PSTPIP2, proline-serine-threonine phosphatase interacting protein 2, Sus scrofa [ENSSSCP00000004851]

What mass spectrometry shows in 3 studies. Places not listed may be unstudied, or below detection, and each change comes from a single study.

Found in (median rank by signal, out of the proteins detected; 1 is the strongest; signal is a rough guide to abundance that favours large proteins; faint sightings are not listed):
- lung: rank 2000 of 6100 (1 study)
- right atrium: rank 2100 of 5200 (1 study)
- left atrium: rank 2300 of 5200 (1 study)
- right ventricle: rank 2800 of 5000 (1 study)
- pancreatic ductal organoids: rank 3600 of 8300 (1 study)